## 3-Oxooctadecanoic acid

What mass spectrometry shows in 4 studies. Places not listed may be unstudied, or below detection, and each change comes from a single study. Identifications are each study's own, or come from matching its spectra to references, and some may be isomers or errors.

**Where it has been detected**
  head (Drosophila melanogaster)	1 study
  cultured cells (Eggerthella lenta)	1 study
  cultured cells (Fusobacterium nucleatum)	1 study
  thyroid (Homo sapiens)	1 study
  stool culture (microbial community)	1 study